# Nuclear cap-binding protein subunit 3 (Ncbp3), Mus musculus [Q8BZR9]

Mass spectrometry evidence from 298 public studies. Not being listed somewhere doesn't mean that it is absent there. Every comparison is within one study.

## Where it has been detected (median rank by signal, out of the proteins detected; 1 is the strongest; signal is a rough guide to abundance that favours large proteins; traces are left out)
primary neurons; #510 of 9200 (1 study)
induced regulatory T cells; #580 of 3800 (1 study)
Th17 cells; #750 of 6000 (1 study)
Hepa 1-6 cells; #1400 of 7800 (1 study)
microglia; #1400 of 7000 (5 studies, 1300 to 1900)
MH22a cells; #1500 of 6300 (1 study)
spermatocytes; #1600 of 7000 (1 study)
naive CD8+ T cells; #1400 of 4700 (2 studies, 1100 to 1600)
spleen B cells; #1500 of 5900 (2 studies, 1500 to 1600)
naive CD4+ T cells; #1300 of 3800 (3 studies, 680 to 2100)
spermatogonia; #1600 of 5900 (2 studies, 1600 to 1700)
activated CD4+ T cells; #1500 of 4600 (2 studies, 1300 to 1600)
pluripotent stem cells; #1900 of 7000 (1 study)
posterior presomitic mesoderm; #2000 of 7400 (1 study)
marginal zone B cells; #1700 of 4900 (1 study)
hepatoma cells; #2200 of 8600 (1 study)
splenic marginal zone B cells; #1700 of 4900 (1 study)
B cells; #1900 of 6000 (3 studies, 1700 to 2200)
lymph node T cells; #2000 of 7000 (1 study)
somites; #2100 of 7500 (1 study)
anterior presomitic mesoderm; #2100 of 7500 (1 study)
CD8+ T cells; #2000 of 6600 (13 studies, middle half 1800 to 2600)
pancreatic cancer organoids; #1800 of 5100 (1 study)
inhibitory forebrain neurons; #1600 of 3800 (1 study)
T cells; #2000 of 6100 (3 studies, 1900 to 2600)
CD4+ T cells; #2200 of 7100 (7 studies, 1900 to 2500)
mast cells; #2200 of 6600 (1 study)
neural retina; #2100 of 6200 (2 studies)
spinal cord macrophages; #2600 of 8400 (1 study)
forebrain excitatory neurons; #1900 of 4700 (1 study)
ML-1 cells; #2400 of 7000 (1 study)
cerebral microvessels; #1400 of 2300 (1 study)
thymus; #2600 of 7900 (2 studies, 2500 to 2600)
B16-F10 cells; #2500 of 7400 (1 study)
mIMCD-3 cells; #2100 of 5100 (2 studies, 2000 to 2100)
T-cell blasts; #1900 of 4100 (1 study)
head; #2200 of 5800 (1 study)
activated B cells; #2600 of 7800 (2 studies, 1500 to 3600)
bone marrow pro/pre-B cells; #1900 of 4200 (1 study)
cytotoxic T cells; #2400 of 6600 (5 studies, 490 to 2800)
leukemia stem cells; #2300 of 6100 (2 studies, 1700 to 3000)
J774A.1 cells; #2300 of 5900 (1 study)
CGR8 cells; #2400 of 6000 (1 study)
glomeruli; #3000 of 9700 (1 study)
pre-B cells; #1700 of 3000 (2 studies, 1400 to 2000)
embryo; #2400 of 5700 (1 study)
cortical GFP-negative cells; #2000 of 3900 (2 studies, 1500 to 2500)
Paneth cells (Mus musculus with Salmonella enterica); #2200 of 4600 (1 study)
blood myeloid cells; #2600 of 6000 (1 study)
embryo head; #2800 of 7400 (1 study)
Th2 cells; #2800 of 7200 (2 studies, 2600 to 3000)
retina; #2500 of 5800 (5 studies, 880 to 2900)
Paneth cells; #2300 of 4600 (1 study)
GT1-7 cells; #2200 of 4200 (1 study)
lung tumor; #2400 of 5000 (2 studies, 1900 to 2900)
round spermatids; #2700 of 6100 (2 studies, 2200 to 3100)
lung adenocarcinoma cells; #2600 of 5500 (1 study)
γδT17 cells; #2700 of 6100 (1 study)
cardiac outflow tract; #2800 of 6200 (1 study)
blood progenitor cells; #3200 of 8300 (1 study)
LLC cells; #2600 of 5500 (1 study)
colon epithelium (Mus musculus with Citrobacter rodentium); #2800 of 6300 (1 study)
Ba/F3 cells; #2700 of 5700 (1 study)
Neuro-2a cells; #3000 of 7200 (2 studies, 2200 to 3900)
muscle satellite cells; #1800 of 2700 (1 study)
neocortex; #2600 of 5100 (1 study)
paw skin; #3000 of 6900 (2 studies, 2900 to 3100)
bone marrow neutrophils; #2400 of 4200 (1 study)
neural stem cells; #2900 of 6000 (2 studies, 1500 to 4200)
embryonic stem cells; #2600 of 5200 (21 studies, middle half 2000 to 2900)
femur; #2900 of 6200 (1 study)
preMegE bone marrow progenitors; #2400 of 4200 (1 study)
ovary; #3100 of 6900 (2 studies, 2900 to 3300)
fibroblasts; #3000 of 6400 (2 studies, 2600 to 3400)
immortalized bone marrow-derived macrophages; #3000 of 6300 (1 study)
natural killer cells; #2600 of 4600 (1 study)
MEF cells; #2700 of 5100 (1 study)
BMA3.1A7 cells; #2800 of 5500 (1 study)
B16 cells; #2800 of 5600 (1 study)
testis; #3500 of 8600 (3 studies, 1100 to 4300)
RAW264.7 cells; #2700 of 5100 (4 studies, 1600 to 3200)
preCFU-E bone marrow progenitors; #2500 of 4400 (1 study)
kidney medullary cells; #2500 of 4200 (1 study)
lineage-negative bone marrow cells; #2400 of 4000 (1 study)
pancreatic cancer cells; #3300 of 7100 (1 study)
podocytes; #3300 of 7400 (1 study)
cortical neurons; #3000 of 6000 (5 studies, 2100 to 4000)
bone marrow-derived macrophages; #3100 of 6300 (4 studies, 2700 to 4000)
gastruloids; #2800 of 5000 (1 study)
spleen; #3500 of 8100 (7 studies, 2100 to 3900)
spinal cord neural stem cells; #2900 of 5400 (1 study)
MutuDC cells; #3200 of 6400 (1 study)
pelvis; #3100 of 6100 (1 study)
peritoneal exudate cells; #2700 of 4700 (1 study)
lung fibroblasts; #3400 of 7100 (1 study)
cerebral cortex; #3600 of 7900 (2 studies, 2900 to 4300)
forebrain; #3500 of 7600 (1 study)
pancreatic epithelial cells; #3000 of 5400 (1 study)
cancer-associated fibroblasts; #3000 of 5500 (1 study)
heart; #3200 of 6000 (2 studies, 2200 to 4100)
NIH-3T3 cells; #3100 of 5700 (5 studies, 1200 to 4200)
fetal liver HSPCs; #2500 of 3800 (1 study)
tenocytes; #3300 of 6200 (1 study)
peritoneal mast cells; #2800 of 4700 (1 study)
neuroblastoma tumor; #3800 of 8200 (2 studies, 3500 to 4000)
calvarial osteoblasts; #2900 of 4800 (1 study)
IMG microglial cells; #3600 of 7700 (2 studies, 3400 to 3900)
mini-oocytes; #3200 of 6000 (1 study)
embryonic fibroblasts; #3400 of 6500 (14 studies, middle half 2600 to 3800)
intestine; #3700 of 7600 (3 studies, 2600 to 5000)
skin fibroblasts; #3100 of 5400 (1 study)
macrophages; #3100 of 5500 (2 studies, 2800 to 3400)
glomerulus; #3400 of 6300 (3 studies, 2300 to 3500)
intestinal epithelial cells; #3700 of 7300 (1 study)
cultured microglia; #3600 of 7000 (1 study)
colon (Mus musculus with Citrobacter rodentium); #3000 of 4700 (1 study)
spinal cord stem cell cultures; #3900 of 7700 (1 study)
liver; #3500 of 6400 (24 studies, middle half 2700 to 4300)
peritoneal macrophages; #3700 of 6800 (1 study)
lung neutrophils; #2900 of 4200 (1 study)
hepatocytes; #3600 of 6600 (3 studies, 2100 to 4900)
primary myoblasts; #3200 of 5000 (2 studies, 2700 to 3800)
muscle stem cells; #3500 of 5800 (2 studies, 3300 to 3700)
forearm bone; #3700 of 6400 (1 study)
liver sinusoidal endothelial cells; #3700 of 6500 (1 study)
sciatic nerve; #3900 of 7100 (2 studies, 3700 to 4100)
visceral adipose tissue; #3700 of 6300 (2 studies, 2100 to 5300)
immortalized macrophages; #3300 of 4900 (1 study)
pancreatic islets; #4300 of 8500 (2 studies, 4000 to 4600)
bEnd.3 cells; #3500 of 5600 (1 study)
lung; #4000 of 7100 (8 studies, middle half 3700 to 4900)
subcutaneous adipose tissue; #3700 of 6200 (2 studies, 2300 to 5100)
C2C12 cells; #3700 of 6100 (2 studies, 3100 to 4300)
colon; #4500 of 8800 (3 studies, 2100 to 5400)
thoracic aorta; #4200 of 7900 (1 study)
cerebellum; #3900 of 6600 (3 studies, 3600 to 4500)
E0771 cells; #3700 of 6000 (1 study)
midbrain; #3500 of 5100 (1 study)
kidney; #4100 of 7100 (6 studies, 3000 to 4600)
activated splenocytes; #3500 of 5000 (1 study)
brain; #4300 of 7700 (6 studies, 3600 to 5800)
BV-2 cells; #3900 of 6200 (3 studies, 2900 to 4400)
MIN6 cells; #4600 of 8300 (1 study)
N9 microglia; #4000 of 6300 (1 study)
kidney glomerulus; #4800 of 8800 (1 study)
hypothalamus; #4100 of 6300 (1 study)
colon epithelial cells; #4200 of 6800 (3 studies, 2800 to 4300)
LM3 cells; #3900 of 5800 (1 study)
astrocytes; #4200 of 6800 (2 studies, 3600 to 4900)
hematopoietic progenitor cells; #4300 of 6600 (1 study)
pancreas; #4500 of 7400 (2 studies, 4300 to 4800)
striatum; #4700 of 7700 (2 studies, 4400 to 4900)
kidney tubules; #4300 of 6600 (1 study)
large intestine; #4600 of 7300 (1 study)
ileum; #4200 of 6100 (1 study)
cortical astrocytes; #4300 of 6500 (1 study)
NSC-34 cells; #4300 of 6300 (1 study)
stomach; #4900 of 8000 (2 studies, 4600 to 5100)
brown adipose tissue; #4800 of 7900 (1 study)
thalamus; #5300 of 8800 (1 study)
hippocampus; #5000 of 7700 (3 studies, 4400 to 5600)
dorsal root ganglion; #5400 of 8800 (2 studies, 4900 to 5900)

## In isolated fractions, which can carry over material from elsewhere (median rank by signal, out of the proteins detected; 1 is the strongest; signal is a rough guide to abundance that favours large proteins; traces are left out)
forebrain excitatory neurons, nucleus; #430 of 2100 (1 study)
liver, nucleus; #510 of 2800 (1 study)
leptotene/zygotene spermatocytes, chromatin; #400 of 1700 (1 study)
liver, pericentric heterochromatin; #460 of 2100 (1 study)
embryonic stem cells, nucleus; #740 of 4900 (2 studies, 440 to 1000)
pluripotent stem cells, chromatin; #860 of 5600 (1 study)
retina, membranes; #770 of 4200 (1 study)
embryonic stem cells, chromatin; #700 of 3200 (5 studies, 420 to 1100)
pachytene/diplotene/diakinesis spermatocytes, chromatin; #600 of 2000 (1 study)
early differentiated embryonic stem cells, chromatin; #900 of 4200 (1 study)
brain, nucleus; #780 of 3100 (1 study)
C2C12 cells, nucleus; #1200 of 5800 (1 study)
embryonic stem cells, nuclear extract; #1000 of 3800 (1 study)
epiblast stem cells, chromatin; #1200 of 4000 (1 study)

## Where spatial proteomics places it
nucleus, non-chromatin; E14TG2a cells
nucleus; liver

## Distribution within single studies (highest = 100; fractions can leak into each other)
liver pericentric heterochromatin 100, liver nucleus 95, brain nucleus 39, brain pericentric heterochromatin 22
microglia 100, cultured microglia 13, BV-2 cells 9
paw skin 100, dorsal root ganglion 51, dorsal spinal cord 46, sciatic nerve 40
fractions of neural stem cells: nucleus 100, whole 16, cytosol 10

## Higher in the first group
liver-specific Uox knockout vs control, in kidney of mice with hepatocyte-specific Uox deletion and control mice: 1.9x (n=6)
Mov10l1 conditional knockout vs littermate control, in testes of adult mice: 2x (n=5)

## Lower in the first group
Compound 27 Elovl1 inhibitor (7 days) vs vehicle, in membrane fraction of bone marrow cells from INR leukemic mice co-cultured with bone marrow endothelial cells: 1.6x (n=3)
CD3/CD28 activation for 48 h vs non-stimulated, empty vector, in primary CD4+ T cells from mice transduced with an empty vector: 1.6x (n=4)
CD3/CD28 stimulation for 48 h vs not stimulated, Foxk1 knockout, in CD8+ T cells from wild-type mice: 1.6x (n=4)
C. rodentium-attached vs non-attached cells, CRM12 infection at 6 dpi, in EpCAM+ colonic epithelial cells sorted from distal colon of C57BL/6 mice: 1.3x (n=3)
serum/LIF steady state vs 2iL ground state, in mouse E14Tg2a embryonic stem cells: 1.7x (n=3)
epiblast-like stem cells (72 h) vs 2iL ground state, in mouse E14Tg2a embryonic stem cells: 1.6x (n=3)
2iL to serum/LIF for 3 days vs 2iL, in mouse E14Tg2a embryonic stem cells: 1.5x (n=3)
2iL to serum/LIF for 7 days vs 2iL, in mouse E14Tg2a embryonic stem cells: 1.6x (n=3)
high-fat diet-induced obesity vs chow-fed control, in inguinal white adipose tissue of adult male C57BL/6J mice: 2.3x (n=5)
4 weeks vs 1 week of age, in kidney of C57BL/6J mice: 2.1x (n=10)
Cln3Δex7/8 homozygous vs control, at 3 months of age, in acutely isolated (CD11b MACS) microglia from mice: quantified only in control 3 months (n=5)
cycloheximide vs control, in mouse NIH/3T3 fibroblasts: 1.5x (n=4)

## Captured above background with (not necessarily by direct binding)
UV cross-linked vs non-cross-linked, R6/2 model, in RNA-bound peptides from brain cells of 12-week-old wild-type and R6/2 Huntington's disease model mice: quantified only in HD UV (n=5)
HOXA5 pull-down vs IgG control, in chromatin immunoprecipitates from formaldehyde-crosslinked lung of C57BL/6N mice: quantified only in HOXA5 (n=4)
wild-type SFPQ pull-down vs empty vector, in co-immunoprecipitations from mouse N2A cells expressing HA-tagged human SFPQ variants or empty vector: 3.9x (n=4)
altSFPQ pull-down vs empty vector, in co-immunoprecipitations from mouse N2A cells expressing HA-tagged human SFPQ variants or empty vector: 3.7x (n=4)
NLS-truncated SFPQ pull-down vs empty vector, in co-immunoprecipitations from mouse N2A cells expressing HA-tagged human SFPQ variants or empty vector: 3.4x (n=4)
wild-type SFPQ pull-down vs empty vector, both under oxidative stress, in co-immunoprecipitations from mouse N2A cells expressing HA-tagged human SFPQ variants or empty vector: 2.5x (n=4); this study has 2 more such comparisons
MCM2-TurboID pull-down vs control, in streptavidin pull-downs of biotinylated proteins from S-phase synchronized mouse NIH3T3 cells: quantified only in MCM2 (n=2)
5' cap ssRNA vs 5' hydroxyl ssRNA, in nucleic acid affinity pull-downs from lysates of mouse RAW 264.7 macrophages: 300x (n=4)
5' cap0 ssRNA vs 5' hydroxyl ssRNA, in nucleic acid affinity pull-downs from lysates of mouse RAW 264.7 macrophages: 290x (n=4)
5' cap1 ssRNA vs 5' hydroxyl ssRNA, in nucleic acid affinity pull-downs from lysates of mouse RAW 264.7 macrophages: 160x (n=4)
5' cap0 dsRNA vs 5' hydroxyl dsRNA, in nucleic acid affinity pull-downs from lysates of mouse RAW 264.7 macrophages: 110x (n=4)

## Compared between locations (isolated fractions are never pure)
kidney vs brain, in Mus musculus: 1.3x lower (n=2)
kidney vs liver, ZT4, in Mus musculus nuclear extract: 2.1x lower (n=3)
kidney vs liver, ZT10, in Mus musculus nuclear extract: 2x lower (n=3)
liver vs brain, in Mus musculus: 1.5x higher (n=2)
lung vs liver, ZT7, in Mus musculus nuclear extract: 2.1x lower (n=3)
nucleus vs whole cell input, in mouse neural stem cells: 6.2x higher (n=4)
nucleus vs cytosol, in mouse neural stem cells: 9.6x higher (n=4)
outer nuclear layer vs photoreceptor segments, in control mice, in Mus musculus: 3.8x higher (n=6)
exosomes vs parental cell lysate, in Mus musculus T-cell blasts: 1.8x lower (n=3)

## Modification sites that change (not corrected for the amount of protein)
S193 phosphorylation (Q8BZR9): high KCl (56 mM, 5 min) vs low KCl (5.6 mM, 5 min), in cultured hippocampal neurons from mouse embryos (DIV21): 2x higher (n=4)
S25 phosphorylation (Q8BZR9): dexamethasone vs untreated, both insulin-stimulated, in mouse 3T3-L1 adipocytes differentiated in culture: 1.6x higher (n=4)
S25 phosphorylation (Q8BZR9): dexamethasone vs untreated, both unstimulated, in mouse 3T3-L1 adipocytes differentiated in culture: 1.6x higher (n=4)
S410 phosphorylation (Q8BZR9): quizartinib (24 h) vs untreated, in mouse Ba/F3 cells expressing FLT3-ITD with the insertion in the tyrosine kinase domain: 2.5x lower (n=4)
S410 phosphorylation (Q8BZR9): day 3 vs day 1 after plating, Erk1 R84H, in mouse NIH3T3 cell clones stably expressing human Erk1: 3.5x lower (n=3)
S410 phosphorylation (Q8BZR9): BVD-523 vs no inhibitor, Erk1 R84S, day 3, in mouse NIH3T3 cell clones stably expressing human Erk1: 2.2x lower (n=3)
S441 phosphorylation (Q8BZR9): pilocarpine-induced status epilepticus vs mock treatment, both 4 h after, diazepam given to both, in hippocampus of adult male C57BL/6N mice: 1.7x lower (n=4)
S495 phosphorylation (Q8BZR9): dexamethasone vs untreated, both unstimulated, in mouse 3T3-L1 adipocytes differentiated in culture: 1.6x higher (n=4)
S495 phosphorylation (Q8BZR9): Ybx1 shRNA knockdown vs non-targeting shRNA, in mouse Ba/F3 pro-B cells expressing JAK2 V617F: 2.2x lower (n=4)
S563 phosphorylation (Q8BZR9): chronic insulin vs untreated, both insulin-stimulated, in mouse 3T3-L1 adipocytes differentiated in culture: 1.6x higher (n=4)
S563 phosphorylation (Q8BZR9): dexamethasone vs untreated, both insulin-stimulated, in mouse 3T3-L1 adipocytes differentiated in culture: 1.7x higher (n=4)
S563 phosphorylation (Q8BZR9): dexamethasone vs untreated, both unstimulated, in mouse 3T3-L1 adipocytes differentiated in culture: 1.8x higher (n=4)
S563 phosphorylation (Q8BZR9): JAK2 V617F vs wild-type JAK2, both untreated, in mouse Ba/F3 pro-B cells expressing JAK2: 5.4x lower (n=4)
S563 phosphorylation (Q8BZR9): ruxolitinib and EPO vs EPO alone, wild-type JAK2, in mouse Ba/F3 pro-B cells expressing JAK2: 1.8x lower (n=4)
S563 phosphorylation (Q8BZR9): 32 °C vs 37 °C, both in 350 mOsm/l medium, in quiescent primary lung fibroblasts from mice, grown to confluence in culture: 1.5x lower (n=2)
S563 phosphorylation (Q8BZR9): day 3 vs day 1 after plating, Erk1 R84H, in mouse NIH3T3 cell clones stably expressing human Erk1: 2.4x lower (n=3)
S563 phosphorylation (Q8BZR9): BVD-523 vs no inhibitor, wild-type Erk1, day 3, in mouse NIH3T3 cell clones stably expressing human Erk1: 3.1x lower (n=3)
S563 phosphorylation (Q8BZR9): BVD-523 vs no inhibitor, Erk1 R84S, day 3, in mouse NIH3T3 cell clones stably expressing human Erk1: 2.5x lower (n=3)
T408 phosphorylation (Q8BZR9): JAK2 V617F vs wild-type JAK2, both untreated, in mouse Ba/F3 pro-B cells expressing JAK2: quantified only in WT untreated (n=4)
T408 phosphorylation (Q8BZR9): EPO vs untreated, wild-type JAK2, in mouse Ba/F3 pro-B cells expressing JAK2: quantified only in WT untreated (n=4)